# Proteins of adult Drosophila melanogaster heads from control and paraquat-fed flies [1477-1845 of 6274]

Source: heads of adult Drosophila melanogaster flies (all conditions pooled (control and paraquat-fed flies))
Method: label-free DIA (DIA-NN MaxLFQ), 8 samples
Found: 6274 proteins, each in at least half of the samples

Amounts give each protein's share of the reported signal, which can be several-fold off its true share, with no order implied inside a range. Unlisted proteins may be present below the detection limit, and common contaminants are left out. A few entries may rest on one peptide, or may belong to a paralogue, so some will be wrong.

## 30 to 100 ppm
Uncharacterized protein, isoform T (10737)
FI23916p1 (13506)
glutaryl-CoA dehydrogenase (ETF) (152078_at)
Lysosomal Pro-X carboxypeptidase (38C.55)
ATP binding cassette subfamily B member 7, isoform A (ABCB7)
Drebrin-like protein (Abp1)
AarF domain-containing kinase 1 (Adck1)
Acireductone dioxygenase (Adi1)
Argonaute-1, isoform A (AGO1)
Alanine--glyoxylate aminotransferase (Agxt)
AaRS-interacting multifunctional protein 1 (AIMP1)
Alphabet, isoform E (alph)
Alpha-Esterase-1 (alpha-Est1)
Carboxylic ester hydrolase (alpha-Est8)
Neuroendocrine convertase 2 (amon)
Angiotensin-converting enzyme (Ance)
Uncharacterized protein, isoform C (anon-WO0118547.268)
3-oxoacyl-[acyl-carrier-protein] synthase (anon-WO0118547.367)
Acidic leucine-rich nuclear phosphoprotein 32 family member A (Anp32a)
Xaa-Pro aminopeptidase ApepP (ApepP)
Probable arginine--tRNA ligase, cytoplasmic (ArgRS)
Armadillo segment polarity protein (arm)
Serrate RNA effector molecule homolog (Ars2)
Arginine methyltransferase 8 (Art8)
Arouser, isoform A (aru)
Aspartyl beta-hydroxylase, isoform L (Asph)
Aspartyl-tRNA synthetase, mitochondrial, isoform D (AspRS-m)
OCIA domain-containing protein 1 (asrij)
LP09747p (Atf-2)
Phospholipid-transporting ATPase (ATP8A)
ATP synthase-coupling factor 6, mitochondrial (ATPsynCF6)
Axundead, isoform F (axed)
Black, isoform A (b)
Uncharacterized protein, isoform A (BcDNA:AT09463)
Uncharacterized protein (BcDNA:RE21592)
RE58036p (BcDNA:RH51268)
FI14214p (BcDNA:SD01241)
Phenylalanine--tRNA ligase beta subunit (beta-PheRS)
Uncharacterized protein, isoform A (BG:DS01759.2)
LDLR chaperone boca (boca)
Mitochondrial 18 kDa protein (bs13c01.y1)
Bicoid stability factor (bsf)
C11.1, isoform A (c11.1)
Neural-cadherin (CadN)
Carbonic anhydrase 2, isoform A (CAH2)
Calcium/calmodulin dependent protein kinase I (CaMKI)
Calcineurin subunit B type 2 (CanB2)
Apoptosis inhibitor 5 homolog (cass)
Glyoxylate reductase/hydroxypyruvate reductase (CCG31673)
Cell cycle control protein 50A (CDC50)
Probable protein phosphatase CG10417 (CG10417)
Uncharacterized protein, isoform C (CG11625)
Uncharacterized protein, isoform E (CG14091)
Uncharacterized protein, isoform D (CG14308)
Oxysterol-binding protein (CG15684)
ATPase ASNA1 homolog (CG1598)
Inosine phosphorylase (CG16760)
Uncharacterized protein, isoform D (CG17277)
Lipid droplet defective, isoform E (CG32516)
Uncharacterized protein, isoform B (CG32543)
Uncharacterized protein, isoform G (CG34239)
UNC93-like protein (CG4928)
Trehalose 6-phosphate phosphatase (CG5171-RC)
RNA helicase (cg5800)
Eukaryotic initiation factor 4A-III (CG7483)
glutamyl aminopeptidase (CG8775)
U2 snRNP-associated SURP motif-containing protein (cg9346)
Cold shock domain-containing protein CG9705 (CG9705)
Anamorsin homolog (CIAPIN1)
Clathrin light chain (Clc)
Caseinolytic protease chaperone subunit, isoform C (ClpX)
Protein cornichon (cni)
Cytochrome c oxidase assembly factor 7 homolog (Coa7)
Oxygen-dependent coproporphyrinogen-III oxidase (Coprox)
F-actin-capping protein subunit beta (cpb)
Protein couch potato (cpo)
Cuticular protein 49Ab (Cpr49Ab)
Cuticular protein 97Eb (Cpr97Eb)
Cleavage and polyadenylation specificity factor subunit 5 (Cpsf5)
cpt
Protein crumbs (crb)
RE58433p (Creld)
COP9 signalosome complex subunit 6 (CSN6)
GH04232p (CT16527)
Myosin-7a binding protein, isoform M (CT6764)
C-terminal-binding protein (CtBP)
Choline transporter-like 1 (Ctl1)
Cullin 2, isoform A (Cul2)
Cyclin Y, isoform A (CycY)
Cytoplasmic FMR1-interacting protein (Cyfip)
Probable cytochrome P450 12a4, mitochondrial (Cyp12a4)
Probable cytochrome P450 6d2 (Cyp6d2)
Cysteine--tRNA ligase, cytoplasmic (CysRS)
Division abnormally delayed protein (dally)
Sodium-dependent dopamine transporter (DAT)
DEAD-box helicase Dbp80 (Dbp80)
Dynactin subunit 2 (DCTN2-p50)
Density-regulated protein homolog (DENR)
Desaturase 1, isoform A (Desat1)
ATP-dependent RNA helicase DHX15 homolog (Dhx15)
Dilute class unconventional myosin, isoform C (didum)
Dipeptidase C, isoform A (Dip-C)
Dynein light intermediate chain (Dlic)
GH10454p (Dmel\CG10562)
LD44267p (Dmel\CG1105)
Flapper, isoform A (Dmel\CG11073)
LP09908p (Dmel\CG11095)
Carbonyl reductase, isoform A (Dmel\CG11200)
LD40450p (Dmel\CG11309)
Acyl-CoA synthetase X2 (Dmel\CG11391)
GH01142p (Dmel\CG11400)
Sugar phosphate phosphatase (Dmel\CG11474)
GH08893p (Dmel\CG11790)
Uncharacterized protein, isoform C (Dmel\CG11883)
Glyoxylate reductase/hydroxypyruvate reductase (Dmel\CG1236)
Uncharacterized protein, isoform A (Dmel\CG12531)
FI02944p (Dmel\CG12926)
GH07444p (Dmel\CG1309)
RE48687p (Dmel\CG13284)
GEO09635p1 (Dmel\CG13315)
GH11843p (Dmel\CG13928)
IP09473p (Dmel\CG14259)
Fatty acyl-CoA reductase (Dmel\CG1441)
LP14756p (Dmel\CG14439)
FI07217p (Dmel\CG16787)
GEO12033p1 (Dmel\CG16986)
Uncharacterized protein, isoform B (Dmel\CG17493)
GH19142p (Dmel\CG17549)
Coiled-coil domain-containing protein 47 (Dmel\CG17593)
propanoyl-CoA C-acyltransferase (Dmel\CG17597)
IP11040p (Dmel\CG18547)
GH22690p (Dmel\CG1909)
Pyridoxal phosphate homeostasis protein (Dmel\CG1983)
sn-1-specific diacylglycerol lipase ABHD11 (Dmel\CG2059)
GH23275p (Dmel\CG2246)
LD35927p (Dmel\CG2258)
Zinc carboxypeptidase A 1 (Dmel\CG2915)
GH14734p (Dmel\CG3088)
BcDNA.GH07269 (Dmel\CG31705)
Uncharacterized protein, isoform D (Dmel\CG31974)
Lysosome-associated membrane glycoprotein 2-like luminal domain-containing protein (Dmel\CG32225)
FAD-dependent oxidoreductase domain-containing protein 1 (Dmel\CG3270)
Glutathione transferase (Dmel\CG33177)
Uncharacterized protein, isoform A (Dmel\CG33926)
Isochorismatase domain-containing protein 1 (Dmel\CG3663)
Transporter (Dmel\CG43066)
LD39232p2 (Dmel\CG43346)
Epsilon-trimethyllysine 2-oxoglutarate dioxygenase (Dmel\CG4335)
Zinc carboxypeptidase A 1 (Dmel\CG4408)
FI01450p (Dmel\CG5162)
EG:BACR19J1.2 protein (Dmel\CG5254)
IP11341p (Dmel\CG5611)
Peptidase S1 domain-containing protein (Dmel\CG6067)
FI05810p (Dmel\CG6356)
GH07049p (Dmel\CG6409)
Butyryl-CoA dehydrogenase (Dmel\CG6638)
GH14779p (Dmel\CG7054)
SD17025p (Dmel\CG7632)
Uncharacterized protein, isoform A (Dmel\CG7646)
Uncharacterized protein, isoform B (Dmel\CG7888)
Methanethiol oxidase (Dmel\CG7966)
NAD kinase 2, mitochondrial (Dmel\CG8080)
Chitinase domain-containing protein 1 (Dmel\CG8460)
LD05247p (Dmel\CG8839)
Uncharacterized protein, isoform C (Dmel\CG8927)
Phenoloxidase-activating factor 2 (Dmel\CG9372)
FI04444p (Dmel\CG9498)
RNA helicase (DmRH5)
GH05942p (DmTOM1)
RH45712p (dokb)
Dual specificity mitogen-activated protein kinase kinase dSOR1 (Dsor1)
eIF-2B GDP-GTP exchange factor subunit alpha (eIF2Balpha)
Eukaryotic translation initiation factor 3 subunit G-1 (eIF3g1)
Eukaryotic translation initiation factor 3 subunit L (eIF3l)
Eukaryotic translation initiation factor 3 subunit M (eIF3m)
Eukaryotic translation initiation factor 4E1 (eIF4E1)
Eukaryotic translation initiation factor 4G1, isoform B (eIF4G1)
ER membrane protein complex subunit 1 (EMC1)
ER membrane protein complex subunit 10 (EMC10)
Enolase-phosphatase E1 (Enoph)
Exchange protein directly activated by cAMP, isoform E (Epac)
Eukaryotic translation release factor 3, isoform A (eRF3)
Ergic53, isoform A (ergic53)
Extended synaptotagmin-like protein 2, isoform C (Esyt2)
Fumarylacetoacetase (Faa)
Peptidylprolyl isomerase (Fkbp14)
Flightin (fln)
Fragile X messenger ribonucleoprotein 1 homolog (Fmr1)
cGMP-dependent protein kinase, isozyme 2 forms cD4/T1/T3A/T3B (for)
Calcium channel flower (fwe)
Galectin (galectin)
G protein alpha i subunit (Galphai)
2-amino-3-ketobutyrate coenzyme A ligase, mitochondrial (Gcat)
Glycerol kinase (Gk1)
FI18641p1 (Gli)
Glutaminase (GLS)
Glycerate kinase (Glyctk)
Transporter (GlyT)
Glia maturation factor (GMF)
Protein gone early (goe)
Nuclear pore membrane glycoprotein 210 (Gp210)
LD40224p (Grx3)
Glutathione S transferase E7 (GstE7)
Glutathione S-transferase S1 (GstS1)
Probable maleylacetoacetate isomerase 2 (GstZ2)
2-hydroxyacyl-CoA lyase (Hacl)
Hig-anchoring scaffold protein, isoform G (Hasp)
Histone deacetylase HDAC1 (HDAC1)
Histone deacetylase 6, isoform G (HDAC6)
Membrane-associated protein Hem (Hem)
HemK methyltransferase 1, isoform A (HemK1)
Hephaestus, isoform Y (heph)
3-hydroxyisobutyrate dehydrogenase, mitochondrial (Hibadh)
Histidine--tRNA ligase (HisRS)
Hyperkinetic, isoform M (Hk)
High mobility group protein Z (HmgZ)
NHP2-like protein 1 homolog (hoip)
Hepatocyte growth factor-regulated tyrosine kinase substrate (Hrs)
Heat shock protein 27 (Hsp27)
Heat shock protein 67B3 (Hsp67Bc)
GH21176p (Hyccin)
Hydroxylysine kinase (Hykk)
Icarus, isoform A (ics)
Insulin-degrading enzyme (Ide)
Chitinase-like protein Idgf3 (Idgf3)
I[[h]] channel, isoform E (Ih)
IGF-II mRNA-binding protein, isoform L (Imp)
Leishmanolysin-like peptidase (Invadolysin)
Inositol polyphosphate 1-phosphatase (Ipp)
IST1 homolog (Ist1)
Protein jagunal (jagn)
GH08757p (jus)
Klingon (klg)
Krueppel target at 95D, isoform A (KrT95D)
La protein homolog (La)
Lamin-B receptor (LBR)
L-lactate dehydrogenase (Ldh)
Licorne (lic)
Lissencephaly-1 homolog (Lis-1)
Endoplasmic reticulum junction formation protein lunapark (Lnpk)
Loss of visual transmission (lovit)
Phosphatidate phosphatase (Lpin)
Larval serum protein 1 beta chain (Lsp1beta)
Lysine--tRNA ligase (LysRS)
Protein mago nashi (mago)
Iron-sulfur cluster assembly 1 homolog, mitochondrial (MagR)
Mesencephalic astrocyte-derived neurotrophic factor homolog (Manf)
Transmembrane GTPase Marf (Marf)
Malignant T-cell-amplified sequence 1 homolog (MCTS1)
Calcium uniporter protein, mitochondrial (MCU)
Prefoldin subunit 3 (mgr)
Dual specificity protein phosphatase (MKP-like)
Brahma associated protein 155 kDa (mor)
Large ribosomal subunit protein uL22m (mRpL22)
Large ribosomal subunit protein mL54 (mRpL54)
D-Importin 7/RanBP7 (msk)
NADH-ubiquinone oxidoreductase chain 4 (mt:ND4)
AT17867p (Mtl)
Single-stranded DNA-binding protein, mitochondrial (mtSSB)
Mushroom-body expressed, isoform K (mub)
N(Alpha)-acetyltransferase 15/16, isoform A (Naa15-16)
GH04942p (nahoda)
Acyl carrier protein, mitochondrial (ND-ACP)
NADH dehydrogenase [ubiquinone] 1 beta subcomplex subunit 7 (ND-B18)
FI07649p (Nepl15)
Lysophospholipid acyltransferase 5 (nes)
Peptidyl-prolyl cis-trans isomerase, rhodopsin-specific isozyme (ninaA)
Nucleolar protein 56 (Nop56)
GEO09167p1 (Nph)
Nuclear protein localization protein 4 homolog (Npl4)
Nurim homolog (nrm)
Neurotactin (Nrt)
Neurexin 1, isoform F (Nrx-1)
Neuronal synaptobrevin (nSyb)
Nuclear migration protein nudC (nudC)
Ornithine aminotransferase, mitochondrial (Oat)
General odorant-binding protein 56d (Obp56d)
GH11935p (Ostgamma)
3'-phosphoadenosine-5'-phosphosulfate synthase (Papss)
Pterin-4-alpha-carbinolamine dehydratase (Pcd)
Dual specificity calcium/calmodulin-dependent 3',5'-cyclic nucleotide phosphodiesterase 1 (Pde1c)
CTP:phosphoethanolamine cytidylyltransferase (Pect)
Peroxisomal assembly protein PEX3 (Pex3)
Serine/threonine-protein phosphatase Pgam5, mitochondrial (Pgam5)
Phosphoglucomutase 2a (Pgm2a)
Phosphorylated adapter RNA export protein (Phax)
Phosphatidylinositol 4-kinase III alpha, isoform D (Pi4KIIIalpha)
Piezo-type mechanosensitive ion channel component (Piezo)
GPI mannosyltransferase 3 (PIG-B)
Phosphatidylinositol 4-phosphate 5-kinase 59B, isoform G (PIP5K59B)
Protein Pixie (pix)
Tyrosine 3-monooxygenase (ple)
Phosphomannomutase (Pmm2)
Serine/threonine-protein phosphatase alpha-2 isoform (Pp1-87B)
Bifunctional phosphopantetheine adenylyltransferase - Dephospho-CoA kinase (Ppat-Dpck)
Protein-serine/threonine phosphatase (PpD3)
Protoporphyrinogen oxidase (Ppox)
Pre-mRNA-processing factor 19 (Prp19)
P-element somatic inhibitor, isoform C (Psi)
Tyrosine-protein phosphatase 99A (Ptp99A)
Nicalin (Q9VKZ7_DROME)
GH05812p (qkr58E-1)
Quemao, isoform A (qm)
Ras-related protein Rab-26 (Rab26)
MAP kinase-activating death domain protein (Rab3-GEF)
small monomeric GTPase (Rap2l)
Cytoplasmic phosphatidylinositol transfer protein 1 (rdgBbeta)
Gamma-aminobutyric acid receptor subunit beta (Rdl)
RIC3 acetylcholine receptor chaperone, isoform C (RIC-3)
AT27578p (rin)
LD23870p (RnpS1)
Small ribosomal subunit protein eS12 (RpS12)
LP21163p (RSG7)
Xanthine dehydrogenase (ry)
LD18904p (schlank)
Phospholipid scramblase (scramb2)
Protein SEC13 homolog (Sec13)
Secretory 31, isoform D (Sec31)
Septin (Septin4)
Potassium voltage-gated channel protein Shaker (Sh)
Protein alan shepard (shep)
Sidestep VIII, isoform B (side-VIII)
Supernumerary limbs, isoform B (slmb)
Probable small nuclear ribonucleoprotein Sm D1 (SmD1)
U1 small nuclear ribonucleoprotein A (snf)
LD13361p (Snx27)
Extracellular superoxide dismutase [Cu-Zn] (Sod3)
Secretory pathway calcium atpase, isoform G (SPoCk)
SD07518p (Spp)
Sepiapterin reductase (Sptr)
Tyrosine-protein kinase Src42A (Src42A)
Dolichyl-diphosphooligosaccharide--protein glycotransferase (Stt3B)
GH15759p (sxe2)
JNK-interacting protein 3 (syd)
Synaptotagmin 7, isoform A (Syt7)
Probable hydroxyacid-oxoacid transhydrogenase, mitochondrial (T3dh)
Signal sequence receptor subunit delta (Tapdelta)
Queuine tRNA-ribosyltransferase catalytic subunit (Tgt)
Tiggrin (Tig)
Mitochondrial import inner membrane translocase subunit TIM14 (Tim14)
Translocase of the inner mitochondrial membrane 17b, isoform A (Tim17b)
Transmembrane 9 superfamily member (TM9SF4)
Transmembrane protein 208 (Tmem208)
Tomosyn, isoform C (Tomosyn)
Protein Turandot A (TotA)
Trailer hitch, isoform H (tral)
Translocating chain-associated membrane protein (TRAM)
Serine/threonine-protein kinase tricornered (trc)
Trio, isoform A (trio)
GH01773p (Tsp42Ej)
Mitochondrial import inner membrane translocase subunit TIM50-C (ttm50)
Protein tudor (tud)
Twinfilin (twf)
Protein phosphatase PP2A 55 kDa regulatory subunit (tws)
SUMO-activating enzyme subunit (Uba2)
Ubiquitin-conjugating enzyme E2-22 kDa (Ubc4)
UDP-glucuronosyltransferase (Ugt35C1)
FI03416p (Ugt37D1)
Unc-13-4A, isoform B (unc-13-4A)
Valyl-tRNA synthetase (ValRS)
V-type proton ATPase subunit F 1 (Vha14-1)
V-type proton ATPase subunit S1 (VhaAC45)
GH10249p (Vmat)
Intermembrane lipid transfer protein Vps13 (Vps13)
Vacuolar protein sorting-associated protein 35 (Vps35)
Protein windpipe (wdp)
Without children, isoform B (woc)
Protein yellow (yellow-b)
Peptidylprolyl isomerase (zda)